## Triciribine versus vehicle for 24 h in human P12-ICHIKAWA T-ALL cells: protein changes

Human P12-ICHIKAWA T-cell acute lymphoblastic leukemia cells were treated for 24 h with 1 µM triciribine or DMSO vehicle, and their whole-cell proteomes were compared. Triciribine is usually described as an Akt inhibitor, but in this study it did not consistently suppress Akt signaling. It is a nucleoside analog that adenosine kinase converts to an active monophosphate. This metabolite impairs purine biosynthesis and causes DNA damage and translational stress.

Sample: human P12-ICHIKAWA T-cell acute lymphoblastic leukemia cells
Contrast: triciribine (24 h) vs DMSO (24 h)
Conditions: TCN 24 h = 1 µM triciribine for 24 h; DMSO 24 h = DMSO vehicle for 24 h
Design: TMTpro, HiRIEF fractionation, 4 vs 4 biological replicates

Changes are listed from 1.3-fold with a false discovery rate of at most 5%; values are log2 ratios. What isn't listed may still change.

Of 8422 proteins tested, 30 were higher and 15 lower in “TCN 24 h” than in “DMSO 24 h”.

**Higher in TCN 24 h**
ASNS – Asparagine synthetase [glutamine-hydrolyzing] [+0.9]
GPT2 – Alanine aminotransferase 2 [+0.8]
CTH – Cystathionine gamma-lyase [+0.7]
CASKIN2 – Caskin-2 [+0.7]
BTG1 – Protein BTG1 [+0.7]
TYMP – Thymidine phosphorylase [+0.6]
S100P – Protein S100-P [+0.6]
CEBPB – CCAAT/enhancer-binding protein beta [+0.5]
ZYX – Zyxin [+0.5]
ARHGAP29 – Rho GTPase-activating protein 29 [+0.5]
TOX2 – TOX high mobility group box family member 2 [+0.5]
IGLL1 – Immunoglobulin lambda-like polypeptide 1 [+0.5]
ASS1 – Argininosuccinate synthase [+0.5]
HBP1 – HMG box-containing protein 1 [+0.5]
DUSP6 – Dual specificity protein phosphatase 6 [+0.5]
CNBP – CCHC-type zinc finger nucleic acid binding protein [+0.5]
RXRA – Retinoic acid receptor RXR-alpha [+0.5]
ISG20 – Interferon-stimulated gene 20 kDa protein [+0.5]
ABTB1 – Ankyrin repeat and BTB/POZ domain-containing protein 1 [+0.5]
SOX4 – Transcription factor SOX-4 [+0.5]
DCAF12 – DDB1- and CUL4-associated factor 12 [+0.5]
SERPINB8 – Serpin B8 [+0.4]
SPRY1 – Protein sprouty homolog 1 [+0.4]
MEX3A – RNA-binding protein MEX3A [+0.4]
RHEX – Regulator of hemoglobinization and erythroid cell expansion protein [+0.4]
OSER1 – Oxidative stress-responsive serine-rich protein 1 [+0.4]
GSDME – Gasdermin-E [+0.4]
SH2D2A – SH2 domain-containing protein 2A [+0.4]
TSC22D3 – TSC22 domain family protein 3 [+0.4]
SAMSN1 – SAM domain-containing protein SAMSN-1 [+0.4]

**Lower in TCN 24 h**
HEATR5A – HEAT repeat-containing protein 5A [-0.7]
SOX15 – Transcription factor SOX-15 [-0.7]
MAP1A – Microtubule-associated protein 1A [-0.6]
CPLX1 – Complexin-1 [-0.6]
ZNF460 – Zinc finger protein 460 [-0.5]
CDR2L – Cerebellar degeneration-related protein 2-like [-0.5]
KIAA0232 – Uncharacterized protein KIAA0232 [-0.5]
SLC20A1 – Sodium-dependent phosphate transporter 1 [-0.5]
HSBP1 – Heat shock factor-binding protein 1 [-0.4]
NOTCH3 – Neurogenic locus notch homolog protein 3 [-0.4]
ANAPC13 – Anaphase-promoting complex subunit 13 [-0.4]
GCH1 – GTP cyclohydrolase 1 [-0.4]
SLC5A3 – Sodium/myo-inositol cotransporter [-0.4]
FAR1 – Fatty acyl-CoA reductase 1 [-0.4]
PTCRA – Pre T-cell antigen receptor alpha [-0.4]

Several of the increased proteins are amino-acid biosynthesis enzymes under ATF4 control, including asparagine synthetase, alanine aminotransferase 2, cystathionine gamma-lyase and argininosuccinate synthase. The changes are modest, mostly under 2-fold.